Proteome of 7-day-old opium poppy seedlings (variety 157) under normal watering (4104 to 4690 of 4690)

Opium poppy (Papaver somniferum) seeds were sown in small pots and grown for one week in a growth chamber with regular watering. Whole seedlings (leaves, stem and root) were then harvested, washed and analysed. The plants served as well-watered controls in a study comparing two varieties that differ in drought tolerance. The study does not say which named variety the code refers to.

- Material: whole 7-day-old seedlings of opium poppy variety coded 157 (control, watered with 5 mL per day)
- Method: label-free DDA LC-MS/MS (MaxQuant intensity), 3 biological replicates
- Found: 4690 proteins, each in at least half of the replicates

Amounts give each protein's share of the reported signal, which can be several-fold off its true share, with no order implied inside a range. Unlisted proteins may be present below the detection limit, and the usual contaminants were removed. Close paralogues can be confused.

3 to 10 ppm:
- C5167_000062 (Glycine rich protein)
- C5167_000472 (Ubiquitin-like domain-containing protein)
- C5167_000520 (S5A_REDUCTASE domain-containing protein)
- C5167_000700 (Uncharacterized protein)
- C5167_000899 (Methyltransferase)
- C5167_001191 (DNA ligase)
- C5167_001265 (Tyrosine specific protein phosphatases domain-containing protein)
- C5167_001391 (VPS37 C-terminal domain-containing protein)
- C5167_001731 (Uncharacterized protein)
- C5167_001964 (UBC core domain-containing protein)
- C5167_002111 (Uncharacterized protein)
- C5167_002251 (Small ribosomal subunit protein bS18c)
- C5167_002417 (Phosphoinositide phospholipase C)
- C5167_002444 (SHSP domain-containing protein)
- C5167_002502 (V-SNARE coiled-coil homology domain-containing protein)
- C5167_002503 (Mitochondrial fission protein ELM1)
- C5167_002528 (Secoisolariciresinol dehydrogenase)
- C5167_002576 (V-SNARE coiled-coil homology domain-containing protein)
- C5167_002580 (AB hydrolase-1 domain-containing protein)
- C5167_002636 (zf-Tim10_DDP domain-containing protein)
- C5167_002827 (CBFD_NFYB_HMF domain-containing protein)
- C5167_002846 (AB hydrolase-1 domain-containing protein)
- C5167_003104 (Oxysterol-binding protein)
- C5167_003310 (FHA domain-containing protein)
- C5167_003454 (Quinolinate phosphoribosyltransferase [decarboxylating])
- C5167_003891 (glutathione transferase)
- C5167_003895 (Dihydrofolate reductase)
- C5167_004569 (EKC/KEOPS complex subunit CGI121)
- C5167_004715 (UBX domain-containing protein)
- C5167_004727 (NOT2_3_5 domain-containing protein)
- C5167_004836 (Uncharacterized protein)
- C5167_005175 (BED-type domain-containing protein)
- C5167_005341 (Fe2OG dioxygenase domain-containing protein)
- C5167_005465 (SMP-30/Gluconolactonase/LRE-like region domain-containing protein)
- C5167_005485 (WD_REPEATS_REGION domain-containing protein)
- C5167_005498 (Carboxypeptidase)
- C5167_005531 (phosphoglucomutase (alpha-D-glucose-1,6-bisphosphate-dependent))
- C5167_005567 (Hydrolase_4 domain-containing protein)
- C5167_005569 (Cleavage stimulation factor subunit 2 hinge domain-containing protein)
- C5167_005683 (Importin N-terminal domain-containing protein)
- C5167_005855 (Chorismate mutase)
- C5167_005857 (Macro domain-containing protein)
- C5167_006144 (Histone deacetylase)
- C5167_006179 (Uncharacterized protein)
- C5167_006183 (MHD domain-containing protein)
- C5167_006280 (Bet_v_1 domain-containing protein)
- C5167_006678 (Pre-mRNA-splicing factor SPF27)
- C5167_006745 (E2 ubiquitin-conjugating enzyme)
- C5167_006776 (Cyclic phosphodiesterase)
- C5167_006826 (Equilibrative nucleoside transporter 1)
- C5167_006994 (Uncharacterized protein)
- C5167_007007 (Amidohydro-rel domain-containing protein)
- C5167_007189 (Uncharacterized protein)
- C5167_008162 (ZnMc domain-containing protein)
- C5167_008171 (Glycosyltransferase)
- C5167_008288 (Uncharacterized protein)
- C5167_008336 (Uncharacterized protein)
- C5167_008707 (Pyruvate kinase)
- C5167_009008 (Protein kinase domain-containing protein)
- C5167_009050 (Proton pump-interactor 1)
- C5167_009355 (Autophagy-related protein)
- C5167_009404 (CCR4-NOT transcription complex subunit 9)
- C5167_009479 (Uncharacterized protein)
- C5167_009511 (Cytochrome b561 and DOMON domain-containing protein)
- C5167_009592 (HECT-type E3 ubiquitin transferase)
- C5167_009671 (EF-hand domain-containing protein)
- C5167_009682 (Peroxin-5)
- C5167_009709 (C3HC-type domain-containing protein)
- C5167_009718 (Glycine cleavage system H protein)
- C5167_009865 (Protein kinase domain-containing protein)
- C5167_009968 (EngB-type G domain-containing protein)
- C5167_010049 (Formamidase)
- C5167_010091 (Phosducin domain-containing protein)
- C5167_010464 (RRM domain-containing protein)
- C5167_010556 (Uncharacterized protein)
- C5167_010616 (UDP-glycosyltransferases domain-containing protein)
- C5167_010675 (Uncharacterized protein)
- C5167_010829 (Expp1 protein)
- C5167_010835 (DUF7798 domain-containing protein)
- C5167_010941 (Protein kinase domain-containing protein)
- C5167_010962 (Patatin)
- C5167_011078 (Lgl_C domain-containing protein)
- C5167_011198 (ATPase_AAA_core domain-containing protein)
- C5167_011244 (Pathogen-related protein-like)
- C5167_011529 (CPSF_A domain-containing protein)
- C5167_011639 (Small ribosomal subunit protein mS33)
- C5167_011671 (Biogenesis of lysosome-related organelles complex 1 subunit 7)
- C5167_011982 (Uncharacterized protein)
- C5167_011990 (FAD-binding PCMH-type domain-containing protein)
- C5167_012138 (Uncharacterized protein)
- C5167_012143 (AB hydrolase-1 domain-containing protein)
- C5167_012400 (Beta-glucosidase)
- C5167_012465 (ABC transporter domain-containing protein)
- C5167_012565 (Delta(3)-Delta(2)-enoyl-CoA isomerase)
- C5167_012658 (Brix domain-containing protein)
- C5167_012773 (Homeobox domain-containing protein)
- C5167_012781 (3-hydroxyisobutyryl-CoA hydrolase)
- C5167_013114 (AAA domain-containing protein)
- C5167_013330 (Rieske domain-containing protein)
- C5167_013449 (Uncharacterized protein)
- C5167_013580 (RuvB-like helicase)
- C5167_013798 (Polyadenylate-binding protein)
- C5167_014043 (Uncharacterized protein)
- C5167_014137 (Uncharacterized protein)
- C5167_014294 (MFS domain-containing protein)
- C5167_014471 (Exostosin domain-containing protein)
- C5167_014711 (Late embryogenesis abundant protein LEA-2 subgroup domain-containing protein)
- C5167_015119 (Chromatin modification-related protein MEAF6)
- C5167_015270 (Histone deacetylase)
- C5167_015353 (PP2A regulatory subunit TAP46)
- C5167_016926 (Red chlorophyll catabolite reductase)
- C5167_017236 (FAM192A_Fyv6_N domain-containing protein)
- C5167_017253 (Glyco_hydro_19_cat domain-containing protein)
- C5167_017342 (Cupin type-1 domain-containing protein)
- C5167_017406 (SWI/SNF-like complex subunit BAF250 C-terminal domain-containing protein)
- C5167_017447 (Barwin domain-containing protein)
- C5167_017507 (Uncharacterized protein)
- C5167_017510 (RRM domain-containing protein)
- C5167_017782 (Peroxidase)
- C5167_018245 (WD_REPEATS_REGION domain-containing protein)
- C5167_018729 (Isochorismatase domain-containing protein)
- C5167_018945 (Calcineurin B-like protein)
- C5167_018973 (SWIM-type domain-containing protein)
- C5167_019011 (Calponin-homology (CH) domain-containing protein)
- C5167_019024 (Uncharacterized protein)
- C5167_019052 (Glucan endo-1,3-beta-D-glucosidase)
- C5167_019087 (Pyridoxal phosphate homeostasis protein)
- C5167_019255 (RRM domain-containing protein)
- C5167_019587 (AAA domain-containing protein)
- C5167_019749 (MHD1 domain-containing protein)
- C5167_020095 (Deoxyhypusine synthase)
- C5167_020388 (Isoleucyl-tRNA synthetase)
- C5167_020448 (Uncharacterized protein)
- C5167_020526 (Amino_oxidase domain-containing protein)
- C5167_020601 (ABC transporter domain-containing protein)
- C5167_020811 (Uncharacterized protein)
- C5167_020862 (C2 domain-containing protein)
- C5167_021240 (Protein kinase domain-containing protein)
- C5167_021361 (PWWP domain-containing protein)
- C5167_021867 (Methyltransferase)
- C5167_022139 (EF-hand domain-containing protein)
- C5167_022173 (WD_REPEATS_REGION domain-containing protein)
- C5167_022376 (YrdC-like domain-containing protein)
- C5167_022520 (Aldedh domain-containing protein)
- C5167_022751 (Histone-lysine N-methyltransferase)
- C5167_022851 (Agmatine deiminase)
- C5167_022944 (Endo/exonuclease/phosphatase domain-containing protein)
- C5167_023053 (Bet_v_1 domain-containing protein)
- C5167_023108 (Pyridoxal kinase)
- C5167_023447 (Neprosin PEP catalytic domain-containing protein)
- C5167_023450 (Vesicle-fusing ATPase)
- C5167_023480 (ATP-dependent (S)-NAD(P)H-hydrate dehydratase)
- C5167_023550 (Proteasome subunit alpha type)
- C5167_023648 (Trafficking protein particle complex subunit)
- C5167_023904 (PKS_ER domain-containing protein)
- C5167_023953 (Transmembrane protein)
- C5167_023997 (Secoisolariciresinol dehydrogenase)
- C5167_024019 (Sucrose-phosphate synthase)
- C5167_024099 (HR-like lesion-inducer)
- C5167_024294 (Phosphomevalonate kinase)
- C5167_024384 (Uncharacterized protein)
- C5167_024439 (Uncharacterized protein)
- C5167_024715 (Glycerol-3-phosphate dehydrogenase)
- C5167_024795 (Superoxide dismutase)
- C5167_024896 (WD_REPEATS_REGION domain-containing protein)
- C5167_025288 (Biotin synthase)
- C5167_025386 (Pollen Ole e 1 allergen and extensin family protein)
- C5167_025421 (ALOG domain-containing protein)
- C5167_025451 (Uncharacterized protein)
- C5167_025563 (J domain-containing protein)
- C5167_025576 (Golgi SNAP receptor complex member 1)
- C5167_025664 (Aminoacyl-tRNA hydrolase)
- C5167_025848 (Rad21/Rec8-like protein N-terminal domain-containing protein)
- C5167_025911 (Uncharacterized protein)
- C5167_031379 (Uncharacterized protein)
- C5167_031516 (Hyaluronan/mRNA-binding protein domain-containing protein)
- C5167_032033 (Abhydrolase_3 domain-containing protein)
- C5167_032504 (Glycosyltransferase)
- C5167_032661 (Phospholipid scramblase)
- C5167_033079 (SLH domain-containing protein)
- C5167_033085 (Hexosyltransferase)
- C5167_033093 (Uncharacterized protein)
- C5167_033248 (Peroxisome biogenesis protein 22)
- C5167_033343 (Uncharacterized protein)
- C5167_033471 (AMP-binding domain-containing protein)
- C5167_033549 (Cupin type-1 domain-containing protein)
- C5167_033553 (YrdC-like domain-containing protein)
- C5167_033563 (AB hydrolase-1 domain-containing protein)
- C5167_033646 (4-coumarate--CoA ligase)
- C5167_033953 (Uncharacterized protein)
- C5167_034130 (Alpha-L-fucosidase)
- C5167_034147 (tRNA uridine 5-carboxymethylaminomethyl modification enzyme C-terminal subdomain domain-containing protein)
- C5167_034379 (Exocyst subunit Exo70 family protein)
- C5167_034796 (t-SNARE coiled-coil homology domain-containing protein)
- C5167_035162 (Protein kinase domain-containing protein)
- C5167_035351 (SRP54 domain-containing protein)
- C5167_035428 (Proteasome subunit alpha type)
- C5167_036358 (Antimicrobial peptide 1)
- C5167_036657 (Ribosomal protein L17)
- C5167_036756 (CCHC-type domain-containing protein)
- C5167_036816 (RING-type E3 ubiquitin transferase)
- C5167_037332 (MYB transcription factor)
- C5167_037395 (DUF3054 domain-containing protein)
- C5167_037717 (Trafficking protein particle complex subunit)
- C5167_038085 (UDP-glycosyltransferases domain-containing protein)
- C5167_038188 (Isochorismatase domain-containing protein)
- C5167_038199 (GYF domain-containing protein)
- C5167_038241 (CCG-binding protein 1)
- C5167_038900 ((S)-2-hydroxy-acid oxidase)
- C5167_039151 (Glucan endo-1,3-beta-D-glucosidase)
- C5167_039211 (TraB family protein)
- C5167_039384 (Aspergillus nuclease S(1))
- C5167_039447 (Expansin-like EG45 domain-containing protein)
- C5167_039738 (PPR_long domain-containing protein)
- C5167_039787 (YTH domain-containing protein)
- C5167_039834 (t-SNARE coiled-coil homology domain-containing protein)
- C5167_039940 (SAM_MT_RSMB_NOP domain-containing protein)
- C5167_040520 (Protein farnesyltransferase/geranylgeranyltransferase type-1 subunit alpha)
- C5167_041268 (RNA helicase)
- C5167_041325 (Peptidase A1 domain-containing protein)
- C5167_042212 (EF-hand domain-containing protein)
- C5167_042458 (Protein kinase domain-containing protein)
- C5167_042808 (RRM domain-containing protein)
- C5167_042820 (Peptidase S26 domain-containing protein)
- C5167_043022 (Allyl alcohol dehydrogenase-like protein)
- C5167_043444 (Glutathione transferase)
- C5167_043506 (CBFD_NFYB_HMF domain-containing protein)
- C5167_043580 (Cullin domain-containing protein)
- C5167_043793 (C2 domain-containing protein)
- C5167_043803 (S1 motif domain-containing protein)
- C5167_043850 (HPt domain-containing protein)
- C5167_043986 (PfkB domain-containing protein)
- C5167_044563 (DNA topoisomerase 2)
- C5167_044891 (Uncharacterized protein)
- C5167_045054 (G10 protein)
- C5167_045184 (Aldedh domain-containing protein)
- C5167_045306 (Peroxidase)
- C5167_045479 (Uncharacterized protein)
- C5167_045557 (Translin-associated protein X)
- C5167_045586 (Trafficking protein particle complex subunit 8)
- C5167_045660 (Myosin motor domain-containing protein)
- C5167_045707 (Polyketide_cyc domain-containing protein)
- C5167_045910 (Fe2OG dioxygenase domain-containing protein)
- C5167_045922 (Uncharacterized protein)
- C5167_046111 (Cysteine synthase)
- C5167_046340 (Tubulin gamma chain)
- C5167_046488 (AB hydrolase-1 domain-containing protein)
- C5167_046597 (LisH domain-containing protein)
- C5167_046612 (Rab-GAP TBC domain-containing protein)
- C5167_046624 (THO1-MOS11 C-terminal domain-containing protein)
- C5167_046793 (Hydrolase_4 domain-containing protein)
- C5167_046811 (IU_nuc_hydro domain-containing protein)
- C5167_046864 (AMMECR1 domain-containing protein)
- C5167_046983 (Sucrose-phosphate phosphatase)
- C5167_046989 (Delta-1-pyrroline-5-carboxylate synthase)
- C5167_047066 (Protein SSUH2 homolog)
- C5167_047108 (4HBT domain-containing protein)
- C5167_047143 (AAA domain-containing protein)
- C5167_047189 (Uncharacterized protein)
- C5167_047267 (Tyrosinase_Cu-bd domain-containing protein)
- C5167_047298 (Pyruvate decarboxylase)
- C5167_047489 (Uncharacterized protein)
- C5167_047578 (Uncharacterized protein)
- C5167_047646 (4-coumarate--CoA ligase)
- C5167_047862 (Serine/threonine-protein phosphatase)
- C5167_047925 (Peptidase M50 domain-containing protein)
- C5167_047951 (Uncharacterized protein)
- C5167_048123 (Uncharacterized protein)
- C5167_048132 (Short-chain dehydrogenase TIC 32, chloroplastic)
- C5167_048421 (Uncharacterized protein)
- C5167_048588 (RAB6-interacting golgin)
- C5167_048637 (Aldo_ket_red domain-containing protein)
- C5167_048740 (Fatty acid hydroxylase domain-containing protein)
- C5167_048813 (Adenylate kinase)
- C5167_048835 (Legumain prodomain domain-containing protein)
- C5167_048977 (protein-tyrosine-phosphatase)
- C5167_049037 (FAD synthase)
- C5167_049130 (PDZ domain-containing protein)
- C5167_049223 (Fatty acid hydroxylase domain-containing protein)
- C5167_049360 (PAP_fibrillin domain-containing protein)
- C5167_049433 (Thioredoxin-like protein YLS8)
- C5167_049494 (RNA helicase)
- C5167_049611 (3-hydroxyisobutyryl-CoA hydrolase)
- C5167_049627 (Haloacid dehalogenase-like hydrolase domain-containing protein Sgpp)
- C5167_049642 (Myb-like domain-containing protein)
- C5167_049760 (PMR5N domain-containing protein)
- C5167_049859 (Adenine phosphoribosyltransferase)
- C5167_049899 (Elongation factor G, mitochondrial)
- C5167_050051 (DUF4110 domain-containing protein)
- C5167_050222 (BSD domain-containing protein)
- C5167_050361 (Protein kinase domain-containing protein)
- C5167_050428 (Nucleoporin protein Ndc1-Nup)
- C5167_050707 (Btz domain-containing protein)
- C5167_051064 (VHS domain-containing protein)
- C5167_051152 (DNA-directed RNA polymerase)
- C5167_051195 (Uncharacterized protein)
- LIP1 (Lipoyl synthase, mitochondrial)

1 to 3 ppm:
- C5167_000069 (RRM domain-containing protein)
- C5167_000573 (Ferrochelatase)
- C5167_000672 (Beta-glucosidase)
- C5167_000807 (Histone domain-containing protein)
- C5167_001100 (Cellulose synthase)
- C5167_001226 (Acyl-CoA-binding domain-containing protein)
- C5167_001342 (Xyloglucan endotransglucosylase/hydrolase)
- C5167_001396 (Uncharacterized protein)
- C5167_001460 (t-SNARE coiled-coil homology domain-containing protein)
- C5167_001510 (UDP-glycosyltransferases domain-containing protein)
- C5167_001524 (BHLH domain-containing protein)
- C5167_001757 (Glycerol-3-phosphate dehydrogenase)
- C5167_001764 (RNA helicase)
- C5167_001960 (Not3 domain-containing protein)
- C5167_002023 (S5A_REDUCTASE domain-containing protein)
- C5167_002069 (J domain-containing protein)
- C5167_002110 (GOLD domain-containing protein)
- C5167_002396 (Small ribosomal subunit protein mS29)
- C5167_002551 (F-box domain-containing protein)
- C5167_002565 (RRM domain-containing protein)
- C5167_003055 (Magnesium transporter)
- C5167_003228 (SEC7 domain-containing protein)
- C5167_003260 (CGL160/ATPI domain-containing protein)
- C5167_003288 (C3H1-type domain-containing protein)
- C5167_003428 (Protein kinase domain-containing protein)
- C5167_004451 (2-Hacid_dh_C domain-containing protein)
- C5167_004854 (Glutathione transferase)
- C5167_004983 (Aldo_ket_red domain-containing protein)
- C5167_005073 (Cytochrome P450)
- C5167_005344 (TPR repeat-containing thioredoxin TDX)
- C5167_006071 (RPOLD domain-containing protein)
- C5167_006089 (Alpha-galactosidase)
- C5167_006164 (ribose-phosphate diphosphokinase)
- C5167_006219 (RanBD1 domain-containing protein)
- C5167_006331 (Protein COFACTOR ASSEMBLY OF COMPLEX C SUBUNIT B CCB2, chloroplastic)
- C5167_006888 (Exostosin domain-containing protein)
- C5167_006937 (Uncharacterized protein)
- C5167_006968 (Coiled-coil domain-containing protein SCD2)
- C5167_007005 (Omega-hydroxypalmitate O-feruloyl transferase)
- C5167_007176 (Probable 6-phosphogluconolactonase)
- C5167_008096 (RGS domain-containing protein)
- C5167_008131 (Component of oligomeric Golgi complex 3)
- C5167_008178 (Glycosyltransferase)
- C5167_008182 (Glycosyltransferase)
- C5167_008216 (Mitochondrial adenine nucleotide transporter BTL3)
- C5167_008403 (Elongator complex protein 1)
- C5167_008420 (Endoglucanase)
- C5167_008423 (4-alpha-glucanotransferase)
- C5167_008452 (F-actin-capping protein subunit beta)
- C5167_008763 (K Homology domain-containing protein)
- C5167_008861 (Uncharacterized protein)
- C5167_008971 (OPA3-like protein)
- C5167_009033 (AtTam37 zinc finger domain-containing protein)
- C5167_009100 (Proteasome assembly chaperone 1)
- C5167_009254 (Peroxisome biogenesis protein 22)
- C5167_009337 (AT hook motif-containing protein)
- C5167_009478 (Protein-tyrosine-phosphatase)
- C5167_009775 (Lysine--tRNA ligase)
- C5167_009795 (Thiol methyltransferase 2)
- C5167_010188 (CTLH domain-containing protein)
- C5167_010217 (Leucine-rich repeat-containing N-terminal plant-type domain-containing protein)
- C5167_010361 (Dirigent protein)
- C5167_010420 (HMA domain-containing protein)
- C5167_010694 (AB hydrolase-1 domain-containing protein)
- C5167_010716 (WD_REPEATS_REGION domain-containing protein)
- C5167_010943 (Kinesin motor domain-containing protein)
- C5167_011007 (Rapid ALkalinization Factor)
- C5167_011014 (AIR carboxylase)
- C5167_011030 (Protein kinase domain-containing protein)
- C5167_011098 (DUF3456 domain-containing protein)
- C5167_011110 (Uncharacterized protein)
- C5167_011113 (Dolichyl-diphosphooligosaccharide--protein glycosyltransferase subunit 1)
- C5167_011175 (SH3 domain-containing protein)
- C5167_011220 (PAP_fibrillin domain-containing protein)
- C5167_012323 (Ferrochelatase)
- C5167_012592 (Fe2OG dioxygenase domain-containing protein)
- C5167_012604 (AAA+ ATPase domain-containing protein)
- C5167_012868 (TFCD_C domain-containing protein)
- C5167_013008 (Uncharacterized protein)
- C5167_013075 (Fe2OG dioxygenase domain-containing protein)
- C5167_013145 (Prenylcys_lyase domain-containing protein)
- C5167_013272 (AAA domain-containing protein)
- C5167_013281 (NAD(+) kinase)
- C5167_013375 (Cupin type-1 domain-containing protein)
- C5167_013485 (Vacuolar protein sorting-associated protein 45 homolog)
- C5167_013905 (Auxin efflux carrier)
- C5167_013960 (Inorganic diphosphatase)
- C5167_013964 (Peroxisomal membrane protein 11A)
- C5167_014004 (Uncharacterized protein)
- C5167_014044 (Diphthine methyl ester synthase)
- C5167_014082 (Uncharacterized protein)
- C5167_014494 (Peroxidase)
- C5167_014788 (Uncharacterized protein)
- C5167_014996 (AMP-binding domain-containing protein)
- C5167_015002 (ABC1 domain-containing protein)
- C5167_015069 (Aldehyde dehydrogenase domain-containing protein)
- C5167_015084 (TPR_REGION domain-containing protein)
- C5167_015089 (TENA_THI-4 domain-containing protein)
- C5167_015104 (t-SNARE coiled-coil homology domain-containing protein)
- C5167_015139 (Mitochondrial carrier protein)
- C5167_015157 (Vacuolar protein sorting-associated protein 26)
- C5167_015243 (LisH domain-containing protein)
- C5167_015414 (Protein kinase domain-containing protein)
- C5167_015605 (F-box domain-containing protein)
- C5167_016866 (BZIP domain-containing protein)
- C5167_016996 (WD_REPEATS_REGION domain-containing protein)
- C5167_017085 (DNA-directed RNA polymerase subunit)
- C5167_017127 (Uncharacterized protein)
- C5167_017138 (AMP_N domain-containing protein)
- C5167_017199 (Pyrrolidone-carboxylate peptidase)
- C5167_017218 (CBS domain-containing protein)
- C5167_017260 (Thaumatin-like protein)
- C5167_017324 (Protein MON2 homolog)
- C5167_017418 (Histone acetyltransferase)
- C5167_017449 (Uncharacterized protein)
- C5167_017511 (CCR4-NOT transcription complex subunit 11)
- C5167_017521 (Uncharacterized protein)
- C5167_017557 (USP domain-containing protein)
- C5167_017584 (DNA (cytosine-5)-methyltransferase)
- C5167_017650 (ABC transporter domain-containing protein)
- C5167_017696 (TPR_REGION domain-containing protein)
- C5167_017709 (Peroxidase)
- C5167_017852 (PHD-type domain-containing protein)
- C5167_017882 (Germin-like protein)
- C5167_017886 (Methyltransferase domain-containing protein)
- C5167_018031 (ABC transporter domain-containing protein)
- C5167_018293 (Jacalin-type lectin domain-containing protein)
- C5167_018348 (Caffeoyl-CoA O-methyltransferase)
- C5167_018522 (Protein kinase domain-containing protein)
- C5167_018665 (MHD1 domain-containing protein)
- C5167_019057 (Ubiquinol oxidase)
- C5167_019072 (Uncharacterized protein)
- C5167_019109 (cwf21 domain-containing protein)
- C5167_019167 (Uncharacterized protein)
- C5167_019225 (CTLH domain-containing protein)
- C5167_019761 (Ureidoglycolate hydrolase)
- C5167_019776 (Golgin-84)
- C5167_020023 (Uncharacterized protein)
- C5167_020074 (Caffeoyl-CoA O-methyltransferase)
- C5167_020456 (Plastocyanin-like domain-containing protein)
- C5167_020591 (DUF1681 domain-containing protein)
- C5167_020776 (N-acetyltransferase domain-containing protein)
- C5167_020940 (Methenyltetrahydrofolate cyclohydrolase)
- C5167_021944 (ThiF domain-containing protein)
- C5167_021963 (Polysacc_synt_4 domain-containing protein)
- C5167_021967 (Histidine kinase)
- C5167_022091 (Signal recognition particle subunit SRP68)
- C5167_022477 (Serine/threonine protein phosphatase 2A regulatory subunit)
- C5167_022594 (Protein HGH1 homolog)
- C5167_022990 (DOD-type homing endonuclease domain-containing protein)
- C5167_022995 (Ribosome production factor 2 homolog)
- C5167_023147 (glutathione transferase)
- C5167_023193 (AB hydrolase-1 domain-containing protein)
- C5167_023282 (Alpha-galactosidase)
- C5167_023402 (FKBP12-interacting protein of 37 kDa)
- C5167_023506 (CRAL-TRIO domain-containing protein)
- C5167_023659 (PLD phosphodiesterase domain-containing protein)
- C5167_023715 (Glycerol kinase)
- C5167_023733 (ENTH domain-containing protein)
- C5167_023773 (Protein kinase domain-containing protein)
- C5167_023892 (RRM domain-containing protein)
- C5167_023903 (PKS_ER domain-containing protein)
- C5167_023914 (Methanethiol oxidase)
- C5167_023928 (Large ribosomal subunit protein mL46)
- C5167_024307 (VPS9 domain-containing protein)
- C5167_024581 (UVR domain-containing protein)
- C5167_024683 (Thioredoxin domain-containing protein)
- C5167_024878 (Peroxidase)
- C5167_025195 (AB hydrolase-1 domain-containing protein)
- C5167_025474 (Uncharacterized protein)
- C5167_025636 (RF_PROK_I domain-containing protein)
- C5167_025711 (AB hydrolase-1 domain-containing protein)
- C5167_031311 (Exportin-T)
- C5167_031509 (LRRNT_2 domain-containing protein)
- C5167_031548 (Ribosomal_S10 domain-containing protein)
- C5167_031551 (Secoisolariciresinol dehydrogenase)
- C5167_031644 (5-nucleotidase)
- C5167_031762 (Ephrin_rec_like domain-containing protein)
- C5167_031835 (beta-aspartyl-peptidase)
- C5167_031907 (FHA domain-containing protein)
- C5167_031957 (Pantothenate kinase)
- C5167_032108 (Uncharacterized protein)
- C5167_032315 (SHSP domain-containing protein)
- C5167_032407 (Hydroxyisourate hydrolase)
- C5167_032498 (Cell morphogenesis protein N-terminal domain-containing protein)
- C5167_032610 (DUF5311 domain-containing protein)
- C5167_032642 (MOB kinase activator-like 1A)
- C5167_032665 (Methyltransferase)
- C5167_032702 (SEC7 domain-containing protein)
- C5167_033133 (Component of oligomeric Golgi complex 2)
- C5167_033201 (Aa_trans domain-containing protein)
- C5167_033366 (DUF775 domain-containing protein)
- C5167_033852 (MFAP1 domain-containing protein)
- C5167_033993 (Vps54 domain-containing protein)
- C5167_034149 (PABS domain-containing protein)
- C5167_034218 (TH1 domain-containing protein)
- C5167_034276 (Ribulose bisphosphate carboxylase small chain)
- C5167_036414 (enoyl-[acyl-carrier-protein] reductase (NADH))
- C5167_036548 (Knottins-like domain-containing protein)
- C5167_036971 (Fe2OG dioxygenase domain-containing protein)
- C5167_037036 (MATH domain-containing protein)
- C5167_037191 (Alcohol dehydrogenase 1)
- C5167_037479 (EGF_CA domain-containing protein)
- C5167_037686 (Serine carboxypeptidase S28 family protein)
- C5167_037848 (Peptidylprolyl isomerase)
- C5167_038019 (Fatty acyl-CoA reductase)
- C5167_038200 (MFS domain-containing protein)
- C5167_038971 (Transmembrane protein 245)
- C5167_039006 (Nudix hydrolase domain-containing protein)
- C5167_039054 (FRIGIDA-like protein)
- C5167_039055 (WRKY domain-containing protein)
- C5167_039142 (AAA domain-containing protein)
- C5167_039278 (SUI1 domain-containing protein)
- C5167_040371 (Bet_v_1 domain-containing protein)
- C5167_040393 (Uncharacterized protein)
- C5167_040395 (Stress-related protein)
- C5167_040456 (Molybdopterin synthase catalytic subunit)
- C5167_040645 (Cytochrome b561 and DOMON domain-containing protein)
- C5167_040881 (Subtilisin-like protease)
- C5167_041101 (Inositol-tetrakisphosphate 1-kinase)
- C5167_042461 (CBS domain-containing protein)
- C5167_042709 (AAA domain-containing protein)
- C5167_043321 (Dihydrolipoamide acetyltransferase component of pyruvate dehydrogenase complex)
- C5167_043531 (Glycosyltransferase)
- C5167_043611 (Amidophosphoribosyltransferase)
- C5167_044158 (Superoxide dismutase)
- C5167_044168 (Fe2OG dioxygenase domain-containing protein)
- C5167_044459 (GST N-terminal domain-containing protein)
- C5167_044506 (Uncharacterized protein)
- C5167_044892 (Cytochrome P450)
- C5167_044908 (E3 UFM1-protein ligase 1 homolog)
- C5167_045014 (Lipase_GDSL domain-containing protein)
- C5167_045069 (Uncharacterized protein)
- C5167_045280 (Tubby C-terminal domain-containing protein)
- C5167_045360 (EGF_CA domain-containing protein)
- C5167_045452 (CN hydrolase domain-containing protein)
- C5167_045577 (60S ribosomal protein L7a)
- C5167_045685 (Glucan endo-1,3-beta-D-glucosidase)
- C5167_045803 (Histone deacetylase)
- C5167_045872 (Transmembrane protein)
- C5167_045904 (Proteasome subunit alpha type)
- C5167_046010 (Exocyst complex component)
- C5167_046316 (CDP-diacylglycerol--glycerol-3-phosphate 3-phosphatidyltransferase)
- C5167_046514 (Importin subunit alpha)
- C5167_047012 (Uncharacterized protein)
- C5167_047516 (Cytochrome P450)
- C5167_047542 (Uncharacterized protein)
- C5167_047736 (ABC transporter C family member 10)
- C5167_047948 (Peptidylprolyl isomerase)
- C5167_047949 (DAGKc domain-containing protein)
- C5167_048053 (Beta-amylase)
- C5167_048120 (Lipase_GDSL domain-containing protein)
- C5167_048133 (Uncharacterized protein)
- C5167_048277 (WD40 repeat-containing protein SMU1)
- C5167_048332 (Peroxisomal membrane protein 11C)
- C5167_048466 (Uncharacterized protein)
- C5167_048539 (HMA domain-containing protein)
- C5167_048775 (NAD(P)-bd_dom domain-containing protein)
- C5167_048847 (Oxidored_FMN domain-containing protein)
- C5167_049169 (Monogalactosyldiacylglycerol synthase)
- C5167_049304 (Cation_ATPase_N domain-containing protein)
- C5167_049336 (Protein kinase domain-containing protein)
- C5167_049625 (Dynamin-type G domain-containing protein)
- C5167_049714 (Uncharacterized protein)
- C5167_049810 (Post-GPI attachment to proteins factor 3)
- C5167_049811 (SPX domain-containing protein)
- C5167_050012 (MI domain-containing protein)
- C5167_050116 (COP9 signalosome complex subunit 3)
- C5167_050248 (Pyrroline-5-carboxylate reductase)
- C5167_050259 (DFDF domain-containing protein)
- C5167_050295 (Phosphatase PP2A regulatory subunit A/Splicing factor 3B subunit 1-like HEAT repeat domain-containing protein)
- C5167_050494 (Metal-nicotianamine transporter YSL7)
- C5167_050603 (LRRNT_2 domain-containing protein)
- C5167_050633 (Uncharacterized protein)

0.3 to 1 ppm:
- C5167_004360 (Cyclic nucleotide-binding domain-containing protein)
- C5167_006240 (60S ribosomal protein L7a)
- C5167_012552 (MPN domain-containing protein)
- C5167_012667 (Uncharacterized protein)
- C5167_015147 (DUF1264 domain-containing protein)
- C5167_017676 (Peptidase S59 domain-containing protein)
- C5167_019246 (TPT domain-containing protein)
- C5167_023174 (AP-3 complex subunit delta)
- C5167_024369 (Protein phosphatase methylesterase 1)
- C5167_024930 (E3 ubiquitin-protein ligase listerin)
- C5167_025524 (Uncharacterized protein)
- C5167_033064 (WIT1/2 N-terminal helical bundle domain-containing protein)
- C5167_043609 (FAD-binding PCMH-type domain-containing protein)
- C5167_048082 (DUF7733 domain-containing protein)
- C5167_050721 (S1 motif domain-containing protein)

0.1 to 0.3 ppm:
- C5167_006000 (DUF1338 domain-containing protein)